Title: OGFOD1, Prolyl 3-hydroxylase OGFOD1 in Homo sapiens [Q8N543] (entries 1 to 267 of 535)

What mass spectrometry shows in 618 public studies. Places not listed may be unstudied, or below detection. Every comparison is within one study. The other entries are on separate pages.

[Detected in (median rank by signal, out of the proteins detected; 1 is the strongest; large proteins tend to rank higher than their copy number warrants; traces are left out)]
cervical squamous cell carcinoma cells — rank 680 of 6300 (1 study)
naive pluripotent stem cells — rank 800 of 4300 (1 study)
fibroblasts (Homo sapiens with Human betaherpesvirus 5) — rank 1100 of 6900 (1 study)
osteosarcoma cells — rank 1100 of 7100 (1 study)
1321N1 cells — rank 1400 of 11000 (1 study)
GSC456 glioblastoma stem cells — rank 1200 of 7000 (1 study)
RC-K8 cells — rank 1300 of 7800 (1 study)
SCaBER cells — rank 1200 of 5400 (1 study)
MEL202 R625G-DEG cells — rank 1500 of 7900 (1 study)
SNU-C5 cells (Homo sapiens with Escherichia coli) — rank 1600 of 9100 (1 study)
SK-MEL-147 cells — rank 1600 of 8000 (1 study)
epithelial cells — rank 970 of 2900 (1 study)
SNU-C5 cells — rank 1700 of 8000 (1 study)
SiHa cells (Homo sapiens with Human papillomavirus type 16) — rank 1200 of 3900 (1 study)
NT2-D1 cells — rank 1300 of 4800 (1 study)
HAP1 cells — rank 1600 of 7000 (12 studies, middle half 1300 to 2200)
germinal vesicle oocytes — rank 1500 of 6000 (1 study)
HUVEC-CS cells — rank 1500 of 5900 (1 study)
RKO cells — rank 1500 of 5900 (7 studies, 140 to 2000)
HaCaT cells — rank 1700 of 7100 (4 studies, 980 to 4000)
Mast97 cells — rank 1900 of 8700 (1 study)
BLM cells — rank 1800 of 7700 (1 study)
SaOS-2 cells — rank 1700 of 7000 (1 study)
lymphoma cell lines — rank 2000 of 9100 (1 study)
embryoid bodies — rank 1700 of 7200 (1 study)
giant cell tumor of bone cells — rank 1700 of 7000 (1 study)
TEX cells — rank 1800 of 6800 (1 study)
HaCaT cells (Homo sapiens with Human alphaherpesvirus 1) — rank 1600 of 5800 (1 study)
OECM-1 cells — rank 1800 of 6700 (1 study)
JeKo-1 cells — rank 1600 of 5500 (1 study)
KM12L4a cells — rank 1600 of 5600 (1 study)
SW620 cells — rank 1700 of 6500 (5 studies, 1100 to 2100)
cortical neurons — rank 1000 of 2200 (1 study)
glioblastoma cells — rank 1900 of 7200 (3 studies, 1300 to 4700)
MCF7 and T47D cells — rank 2000 of 7400 (1 study)
LM2 cells — rank 2000 of 7400 (1 study)
KBM-7 cells — rank 2000 of 7500 (1 study)
MAST109 cells — rank 2200 of 8700 (1 study)
SK-MEL-239 cells — rank 1600 of 4700 (1 study)
hESC-derived organoids — rank 2000 of 7200 (1 study)
NALM-6 cells — rank 2100 of 8100 (1 study)
MFM223 and MDA-MB-231 cells — rank 2000 of 6900 (1 study)
SK-MEL-2 cells — rank 1900 of 6600 (1 study)
SK-MEL-28 cells — rank 2500 of 11000 (1 study)
T cells — rank 1500 of 4000 (3 studies, 1300 to 2600)
LS1034 cells — rank 2100 of 7900 (1 study)
OV81.2 cells — rank 2100 of 7200 (1 study)
bone marrow mesenchymal stem cells — rank 2100 of 7100 (1 study)
SW480 cells — rank 2200 of 7900 (5 studies, 1800 to 4200)
LS180 cells — rank 2600 of 11000 (1 study)
OCI-Ly1 cells — rank 2200 of 7900 (1 study)
LN-18 cells — rank 1200 of 2300 (1 study)
mammary epithelial and breast cancer cell lines — rank 1600 of 4300 (1 study)
pluripotent stem cells — rank 1900 of 5600 (1 study)
pancreatic stellate cells — rank 1700 of 4200 (1 study)
OE33 cells — rank 1900 of 5500 (1 study)
Kasumi-1 cells — rank 1800 of 5000 (2 studies, 1300 to 2300)
Flp-In 293 cells — rank 2200 of 7700 (1 study)
U251 cells — rank 2100 of 6600 (2 studies, 1900 to 2300)
Jurkat cells — rank 2100 of 6500 (15 studies, middle half 1600 to 2500)
A375 cells — rank 2000 of 6000 (12 studies, middle half 1700 to 2500)
Hs 578T cells — rank 1900 of 5500 (1 study)
BT-549 cells — rank 2200 of 7000 (3 studies, 1900 to 3500)
NCI-H1975 cells — rank 2300 of 7900 (1 study)
OCI cells — rank 1400 of 2900 (1 study)
HepG2 cells — rank 2200 of 7000 (16 studies, middle half 1800 to 2800)
RS4;11 cells — rank 2000 of 5800 (1 study)
HL-60 cells — rank 2000 of 5500 (4 studies, 1600 to 2100)
MDA-MB-468 cells — rank 2200 of 6700 (3 studies, 1800 to 2300)
NB4 cells — rank 2000 of 6000 (1 study)
HEK293T cells — rank 2000 of 5600 (39 studies, middle half 1700 to 2600)
KCNR cells — rank 2500 of 8700 (1 study)
NCI-H2030 cells — rank 2000 of 5600 (2 studies, 1600 to 2400)
HFFF2 cells (Homo sapiens with Human betaherpesvirus 5) — rank 2200 of 6800 (1 study)
PLB-985 cells — rank 2000 of 5900 (1 study)
BeWo b30 cells — rank 1700 of 4000 (1 study)
HEL92.1.7 cells — rank 2000 of 5800 (1 study)
K562 cells — rank 2100 of 6200 (20 studies, middle half 1300 to 2600)
SKM-1 cells — rank 2100 of 6000 (1 study)
ovarian clear cell carcinoma cells — rank 2100 of 6100 (1 study)
Flp-In T-REx 293 cells — rank 2500 of 8300 (1 study)
induced pluripotent stem cells — rank 2400 of 7700 (14 studies, middle half 1900 to 3000)
trophectoderm-like cells — rank 2500 of 8600 (1 study)
stem cell-derived cerebral organoids — rank 2000 of 5600 (1 study)
MDA-MB-231-LM2 cells — rank 2100 of 5600 (1 study)
cultured cancer cells — rank 2500 of 8300 (1 study)
MelJuSo cells — rank 2000 of 5000 (2 studies, 1800 to 2100)
U2OS cells — rank 2200 of 6400 (15 studies, middle half 1800 to 2800)
MIA PaCa-2 cells — rank 2200 of 6100 (8 studies, middle half 2000 to 2800)
ES-2 cells — rank 1900 of 4800 (1 study)
fibroblasts — rank 2400 of 7300 (3 studies, 1900 to 3700)
HEK293 cells — rank 2300 of 6600 (39 studies, middle half 1900 to 2800)
OPM-2 cells — rank 2500 of 8100 (1 study)
A549 cells (Homo sapiens with Human adenovirus C serotype 5) — rank 2100 of 5600 (1 study)
1BR3-hTERT cells — rank 2400 of 7400 (1 study)
fibroblasts (Homo sapiens with human cytomegalovirus) — rank 2300 of 6600 (1 study)
DU145 cells — rank 2200 of 6200 (2 studies, 1900 to 2600)
K029A cells — rank 2300 of 6600 (1 study)
AC16 cells — rank 2300 of 6500 (2 studies, 1900 to 2700)
KG-1 cells — rank 2200 of 6000 (1 study)
HCT116 cells — rank 2200 of 5800 (27 studies, middle half 1800 to 2700)
HepAD38 cells — rank 1900 of 4400 (1 study)
Huh1 cells — rank 2200 of 5900 (2 studies)
LM3 cells — rank 2100 of 5300 (1 study)
ME-1 cells — rank 2200 of 5800 (1 study)
WPMY-1 cells — rank 1600 of 3100 (1 study)
IMR-32 cells — rank 1600 of 3200 (1 study)
T-REx-293 cells — rank 2400 of 7100 (2 studies, 1500 to 3400)
HPNE cells — rank 2100 of 4900 (1 study)
A375R cells — rank 2200 of 5600 (1 study)
Caki-1 cells — rank 1500 of 2800 (2 studies, 1400 to 1700)
BE(2)-C cells — rank 2200 of 5400 (2 studies, 1900 to 2500)
T-ALL cells — rank 2500 of 7500 (1 study)
U1 cells (Homo sapiens with Human immunodeficiency virus 1) — rank 2400 of 6400 (1 study)
KGN cells — rank 1700 of 3500 (1 study)
HFFF-TERT fibroblasts (Homo sapiens with Human betaherpesvirus 5) — rank 2500 of 7000 (2 studies)
A2780 cells — rank 2500 of 7300 (3 studies, 2300 to 2600)
A549 cells (Homo sapiens with Simian adenovirus Y25 with Severe acute respiratory syndrome coronavirus 2) — rank 2400 of 6400 (1 study)
2102Ep cells — rank 1700 of 3200 (1 study)
glioma stem cells — rank 2800 of 8500 (2 studies, 2300 to 3200)
MNT-1 cells — rank 2300 of 5800 (2 studies, 2200 to 2400)
hematopoietic stem cells — rank 1800 of 3500 (1 study)
UM-UC-3 cells — rank 2000 of 4100 (2 studies, 1900 to 2100)
PL-21 cells — rank 2300 of 5700 (1 study)
kidney tubular epithelial cells — rank 2900 of 9200 (1 study)
U-87 MG cells — rank 2700 of 7900 (2 studies, 2000 to 3400)
melanoma cells — rank 2600 of 7400 (1 study)
Huh7 cells — rank 2600 of 7400 (8 studies, middle half 2200 to 2900)
U937 cells — rank 2400 of 5800 (5 studies, 1400 to 3100)
UT-7 cells — rank 2400 of 5900 (1 study)
2-cell embryo — rank 2400 of 6100 (1 study)
KM12SM cells — rank 2500 of 6700 (1 study)
ACHN cells — rank 1800 of 3400 (1 study)
T2 cells — rank 2100 of 4700 (1 study)
osteoblasts — rank 2600 of 7100 (1 study)
QBI-293 cells — rank 2600 of 7000 (1 study)
A1847 cells — rank 2100 of 4400 (1 study)
MO3.13 cells — rank 1800 of 3200 (1 study)
neural stem cells — rank 2900 of 8400 (2 studies, 2400 to 3400)
SK-BR-3 cells — rank 2400 of 5600 (1 study)
JJN-3 cells — rank 2900 of 8400 (1 study)
GAMG cells — rank 2700 of 7000 (2 studies, 2500 to 2900)
LS174T cells — rank 2200 of 4700 (2 studies, 2100 to 2300)
DLD-1 cells — rank 2200 of 4600 (7 studies, 1500 to 2500)
MDA-MB-231 cells — rank 2500 of 5900 (19 studies, middle half 1900 to 3300)
iPS cells — rank 2700 of 7100 (2 studies, 2100 to 3300)
SK-N-BE(2) cells (Homo sapiens with Human alphaherpesvirus 3) — rank 2400 of 5600 (1 study)
SK-N-BE(2)-C cells — rank 2200 of 4700 (1 study)
KM12C cells — rank 2600 of 6800 (1 study)
fibroblasts (Homo sapiens with Murine respirovirus) — rank 2800 of 7300 (1 study)
H460 cells — rank 2200 of 4800 (2 studies, 2000 to 2400)
HEK293 Flp-In cells — rank 3000 of 8400 (1 study)
Caco-2 cells — rank 2400 of 5700 (4 studies, 1600 to 2600)
cancer cell lines — rank 2700 of 6900 (2 studies, 1900 to 3500)
143B cells — rank 2200 of 4500 (1 study)
Ramos cells — rank 2400 of 5500 (4 studies, 1700 to 3900)
neuroblastoma cells — rank 2000 of 3800 (1 study)
iPSC-derived myoblasts — rank 2500 of 5700 (1 study)
MM.1S cells — rank 2600 of 6400 (6 studies, 2000 to 3100)
SK-N-BE(2) cells — rank 2700 of 6600 (2 studies, 2600 to 2700)
IGROV1 cells — rank 2400 of 5200 (1 study)
OCI-AML2 cells — rank 2200 of 4400 (2 studies, 1500 to 2900)
Huh7 cells (Homo sapiens with SARS coronavirus) — rank 2700 of 6500 (1 study)
293T cells (Homo sapiens with Severe acute respiratory syndrome coronavirus 2) — rank 2900 of 7600 (1 study)
NB1 cells — rank 3000 of 8300 (2 studies, 2300 to 3800)
CCRF-CEM cells — rank 2000 of 3600 (1 study)
SW1990 cells — rank 2800 of 7000 (1 study)
dermal microvascular endothelial cells — rank 2700 of 6700 (2 studies, 1500 to 3900)
293T cells — rank 2900 of 7600 (1 study)
SIG-M5 cells — rank 2500 of 5800 (1 study)
LP-1 cells — rank 3000 of 8100 (1 study)
Huh7 xenograft tumor (Homo sapiens with Mus musculus) — rank 2200 of 4400 (1 study)
JSQ-3 cells — rank 1900 of 3300 (1 study)
H1299 cells — rank 2900 of 7300 (3 studies, 2400 to 3200)
PC-3 cells — rank 2800 of 7000 (6 studies, 2400 to 4100)
LN-229 cells — rank 1800 of 2900 (1 study)
OVCAR-8 cells — rank 2700 of 6300 (2 studies, 2200 to 3200)
LUHMES cells — rank 2300 of 4700 (2 studies, 2000 to 2700)
HCC1937 cells — rank 2200 of 4100 (1 study)
EOL-1 cells — rank 2600 of 5900 (1 study)
colorectal cancer organoids — rank 2700 of 6200 (1 study)
SEM cells — rank 3100 of 8100 (1 study)
C-28/I2 cells — rank 2100 of 3800 (1 study)
HFFF-TERT fibroblasts (Homo sapiens with Vaccinia virus) — rank 2900 of 6900 (2 studies, 2700 to 3100)
EGI-1 cells — rank 2600 of 5800 (1 study)
neural progenitor cells — rank 2800 of 6500 (4 studies, 760 to 3900)
MDA-MB-415 cells — rank 2200 of 4000 (1 study)
SUP-T1 cells — rank 1900 of 3100 (1 study)
mammary xenograft tumor (Homo sapiens with Mus musculus) — rank 3100 of 8100 (1 study)
RPMI-8226 cells — rank 2700 of 6200 (2 studies, 2200 to 3200)
Calu-3 cells (Homo sapiens with Severe acute respiratory syndrome coronavirus 2) — rank 3000 of 7400 (3 studies, 2800 to 4400)
SU.86.86 cells — rank 3100 of 7900 (1 study)
pancreatic cancer cells — rank 2900 of 7000 (2 studies, 2400 to 3400)
Expi293F cells — rank 2000 of 3400 (1 study)
SW480 and SW620 cells — rank 2100 of 3700 (1 study)
prostate tumor orthograft (Homo sapiens with Mus musculus) — rank 1900 of 3000 (1 study)
KARPAS-45 cells — rank 2000 of 3400 (1 study)
Ewing sarcoma xenograft tumors (Homo sapiens with Mus musculus) — rank 2600 of 5600 (1 study)
HT-1080 cells — rank 2500 of 5000 (5 studies, 1500 to 2600)
LX-2 cells — rank 3000 of 7300 (2 studies, 2100 to 3900)
H4 cells — rank 2500 of 5100 (1 study)
T24 cells — rank 3100 of 7700 (2 studies, 1700 to 4600)
PANC-1 cells — rank 3000 of 7200 (4 studies, 2100 to 3200)
Ishikawa cells — rank 3000 of 6800 (1 study)
cancer-associated fibroblasts — rank 2900 of 6700 (2 studies, 2800 to 3000)
KG-1a cells — rank 2800 of 6000 (1 study)
HMC3 cells — rank 3200 of 8100 (2 studies, 1200 to 5200)
LOUCY cells — rank 2200 of 3600 (1 study)
A549-ACE2 cells — rank 2700 of 5700 (3 studies, 1600 to 3300)
embryonic stem cells — rank 3100 of 7200 (5 studies, 2200 to 3600)
KYSE-270 cells — rank 3300 of 8300 (1 study)
NLF cells — rank 2200 of 3600 (1 study)
WM239A cells — rank 3100 of 7200 (1 study)
MCF-7 cells — rank 3000 of 6600 (17 studies, middle half 2000 to 3400)
HFFF-TERT fibroblasts — rank 3000 of 6900 (2 studies, 2900 to 3100)
THP-1 cells — rank 2800 of 6000 (11 studies, middle half 2000 to 3400)
HCCLM3 cells — rank 2800 of 5800 (1 study)
MRC-5 cells (Homo sapiens with Simian adenovirus Y25 with Severe acute respiratory syndrome coronavirus 2) — rank 2800 of 5900 (1 study)
ML-2 cells — rank 2800 of 5800 (1 study)
NCI-H1568 cells — rank 3100 of 7200 (1 study)
A673 cells — rank 2800 of 5900 (2 studies, 2000 to 3700)
SD-1 cells — rank 2800 of 5700 (1 study)
Merkel cell carcinoma xenograft tumor (Homo sapiens with Mus musculus) — rank 3800 of 11000 (1 study)
SUM159PT cells — rank 2800 of 5600 (5 studies, 1600 to 3300)
P12-ICHIKAWA cells — rank 2100 of 3300 (1 study)
BJ-5ta cells — rank 3000 of 6400 (1 study)
MEG-01 cells — rank 3200 of 7400 (1 study)
Huh7 cells (Homo sapiens with Severe acute respiratory syndrome coronavirus 2) — rank 3200 of 7600 (1 study)
renal proximal tubular epithelial cells (Homo sapiens with BK polyomavirus) — rank 3200 of 7500 (1 study)
PEER cells — rank 2200 of 3400 (1 study)
Caco-2 cells (Homo sapiens with Severe acute respiratory syndrome coronavirus 2) — rank 2700 of 5100 (4 studies, 2500 to 3600)
Panc 10.05 cells — rank 2800 of 5500 (1 study)
A431 cells — rank 3400 of 8000 (2 studies, 2900 to 3800)
hTERT RPE-1 cells — rank 3400 of 7800 (2 studies, 2600 to 4100)
OCI-AML3 cells — rank 2500 of 4300 (3 studies, 2400 to 2700)
Huh7 cells (Homo sapiens with MERS coronavirus) — rank 3200 of 6900 (1 study)
ECRF24 cells — rank 2200 of 3300 (1 study)
BT-20 cells — rank 3000 of 6000 (2 studies, 2700 to 3200)
regulatory T cells — rank 2100 of 3100 (1 study)
PSN1 cells — rank 3600 of 8900 (1 study)
OCI-AML5 cells — rank 2900 of 5900 (1 study)
JHOC-5 cells — rank 3200 of 6900 (2 studies, 2600 to 3700)
SH-SY5Y cells — rank 3300 of 7500 (12 studies, middle half 2700 to 3600)
naive T cells — rank 2800 of 5400 (1 study)
BT-474 cells — rank 2900 of 5800 (4 studies, 2100 to 4500)
NCI-H292 cells — rank 3000 of 6000 (1 study)
H441 cells — rank 3400 of 7700 (2 studies, 2900 to 3900)
HCT-15 cells — rank 3000 of 5900 (2 studies, 2000 to 3900)
urothelial cells (Homo sapiens with BK polyomavirus) — rank 3300 of 7500 (1 study)
MV4-11 cells — rank 3000 of 6000 (5 studies, 1200 to 3700)
keratinocytes — rank 2500 of 4200 (1 study)
SCC61 cells — rank 2200 of 3300 (1 study)
LPS141 cells — rank 3200 of 6600 (1 study)
prostate cancer cells — rank 3600 of 8400 (2 studies, 3400 to 3800)
MM6 cells — rank 3000 of 5900 (1 study)
MRC-5 cells — rank 2700 of 4700 (2 studies, 2400 to 2900)
A549-ACE2 cells (Homo sapiens with Severe acute respiratory syndrome coronavirus 2) — rank 2900 of 5700 (3 studies, 1600 to 3500)
renal proximal tubular epithelial cells — rank 3400 of 7500 (1 study)
AGS cells — rank 2800 of 5300 (3 studies, 2700 to 3200)
HEL cells — rank 2900 of 5500 (1 study)
GP2d cells — rank 3100 of 6200 (1 study)
urothelial cells — rank 3400 of 7500 (1 study)
HBEC3-KT cells — rank 2700 of 4600 (1 study)
N/TERT keratinocytes — rank 2700 of 4700 (1 study)
Mono-Mac-6 cells — rank 3100 of 6000 (1 study)
T47D cells — rank 3000 of 5700 (4 studies, 2400 to 3400)
A549 cells — rank 3200 of 6500 (21 studies, middle half 2500 to 3700)